AMMECR1L AMMECR1-like protein in Homo sapiens

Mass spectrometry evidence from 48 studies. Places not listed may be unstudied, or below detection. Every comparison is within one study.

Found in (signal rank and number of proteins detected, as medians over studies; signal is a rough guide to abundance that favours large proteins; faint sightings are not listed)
  IMR-90 cells | rank 1400 of 7500 (1 study)
  SW620 cells | rank 3100 of 6500 (1 study)
  MIA PaCa-2 cells | rank 3900 of 7800 (2 studies, 3900 to 4000)
  iPSC-derived midbrain progenitor cells | rank 3800 of 6700 (1 study)
  induced pluripotent stem cells | rank 4600 of 8000 (3 studies, 3800 to 5100)
  embryoid bodies | rank 5000 of 9500 (1 study)
  SH-SY5Y cells | rank 5200 of 9400 (3 studies, 3500 to 5200)
  D283 Med cells | rank 5300 of 9600 (1 study)
  HEK293T cells | rank 5200 of 8600 (5 studies, 2000 to 6400)
  PC-3 cells | rank 5400 of 9000 (1 study)
  HEK293 cells | rank 5400 of 8200 (4 studies, 4600 to 7600)
  BT-20 cells | rank 5400 of 8100 (1 study)
  HCT116 cells | rank 5800 of 9000 (1 study)
  ARPE-19 cells | rank 5600 of 8300 (1 study)
  LNCaP cells | rank 5900 of 8800 (1 study)
  A375 cells | rank 6100 of 9000 (1 study)
  PSN1 cells | rank 6100 of 8900 (1 study)
  kidney tubular epithelial cells | rank 6200 of 9200 (1 study)
  1321N1 cells | rank 7100 of 11000 (1 study)
  MDA-MB-468 cells | rank 7500 of 11000 (1 study)
  SK-MEL-28 cells | rank 7500 of 11000 (1 study)

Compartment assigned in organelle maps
  nucleus | U2OS cells, NCI-H1568 cells, NCI-H1975 cells, NCI-H2009 cells

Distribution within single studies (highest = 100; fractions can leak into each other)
  CAL-33 cells 100, HEK293T cells 76, SK-N-AS cells 56, Jurkat cells 18

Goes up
  FBL knockdown vs scrambled control, 96 h — cultured human cells — 1.4x (n=3)
  MG132 vs DMSO in complete medium — human HEK293T cells — 1.6x (n=4)
  MARCHF6 knockout vs non-targeting control — human HEK293T cells — 1.5x (n=3)
  10 µM TBBPS vs DMSO (8 days) — in vitro differentiated human SGBS adipocytes — 1.6x (n=4)
  10 µM TCBPS vs DMSO (8 days) — in vitro differentiated human SGBS adipocytes — 1.6x (n=4)
  temozolomide for 6 days vs untreated — human U251 glioblastoma cells under continuous temozolomide treatment — 1.7x (n=5)
  H2O2 (20 min) vs untreated — chromatin fraction of human U2OS cells — 2.5x (n=4)

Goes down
  vemurafenib (24 h) vs untreated — human A375 melanoma cells — quantified only in untreated (n=3)
  chronic heat stress 39 °C for 4 days vs 37 °C, wild type — human HEK293T cells — 1.6x (n=3)
  chronic heat stress 39 °C for 4 days vs 37 °C, Hsp90β knockout — human HEK293T cells — 1.7x (n=3)
  DMAC1 knockout vs wild type — human HEK293T cells — quantified only in wild type (n=3)
  acetaminophen vs DMSO vehicle — human HepG2 hepatoma cells — 1.7x (n=3)
  serum starvation (0.01% FBS, 1 day) vs complete medium — proliferative early-passage human IMR90 lung fibroblasts — 1.5x (n=3)
  day 28 of neuronal differentiation vs undifferentiated iPSCs — human KOLF2.1J iPSCs differentiated into neurons in culture — 1.7x (n=5)
  chronic BRAF-inhibitor resistant vs parental, both DMSO-treated — human K029A melanoma cells — 1.4x (n=3)
  compound T (48 h) vs DMSO — human LNCaP cells — 2x (n=3)
  palbociclib (7 days) vs DMSO, in serum-containing medium — human MDA-MB-231 breast cancer cells — 1.6x (n=2)
  IFN-γ (24 h) vs no IFN-γ, both with PTP4A1 siRNA — human NCI-H1944 lung adenocarcinoma cells — 1.3x (n=3)
  IFN-γ (48 h) vs no IFN-γ, both with PTP4A1 siRNA — human NCI-H1944 lung adenocarcinoma cells — 1.4x (n=3)
  PRLX-93936 (500 nM, 10 h) vs DMSO — human PANC-1 pancreatic cancer cells — 1.5x (n=3)
  RMC-7977 (168 h) vs DMSO — human PANC-1 pancreatic cancer cells — 1.5x (n=3)
  compound T (48 h) vs DMSO — human PC3 cells — quantified only in PC3 DMSO (n=3)
  differentiated vs undifferentiated, wild type — human SH-SY5Y neuroblastoma cells — 3.7x (n=3)
  8 days vs 0 min of differentiation — human pluripotent stem cells differentiating into cerebral organoids — 1.4x (n=4)

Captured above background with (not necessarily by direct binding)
  GST-Spike tail (1237-1273) pull-down vs GST alone — glutathione-Sepharose pull-downs from human 293T cell lysate — quantified only in Full tail (n=3)
  anti-SND1 pull-down vs IgG, uninfected cells — co-immunoprecipitations from human A549-ACE2 cells — 3.1x (n=2)
  anti-SND1 pull-down vs IgG, SARS-CoV-2 infected cells — co-immunoprecipitations from human A549-ACE2 cells — 3.1x (n=2)

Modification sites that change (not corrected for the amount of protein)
  S74 phosphorylation (Q6DCA0): 30 min anti-IgM stimulation vs unstimulated, both with DMSO solvent — human BL-2 Burkitt lymphoma cells — 1.8x higher (n=2)
  S74 phosphorylation (Q6DCA0): 10% serum (10 min) vs untreated — human cardiac myocytes (HCM) in culture — 2.5x higher (n=4)
  S74 phosphorylation (Q6DCA0): 10% serum (10 min) vs untreated — human DLD-1 cells — 2x higher (n=4)
  S74 phosphorylation (Q6DCA0): USP7 inhibitor (4 h) vs untreated — human retinal pigment epithelial cells — 1.3x higher (n=2)
  S74 phosphorylation (Q6DCA0): okadaic acid vs untreated — human retinal pigment epithelial cells — 1.4x higher (n=3)
  S74 phosphorylation (Q6DCA0): DYRK1B-SFB overexpression (doxycycline, 36 h) vs DYRK1B control line — human RPE1 epithelial cells — 1.6x lower (n=2)
  S74 phosphorylation (Q6DCA0): LB-100 (4 µM, 12 h) vs untreated — human SW-480 colorectal adenocarcinoma cells — 1.7x higher (n=4)
  S87 phosphorylation (Q6DCA0): 10% serum (10 min) vs untreated — human DLD-1 cells — 5.7x higher (n=4)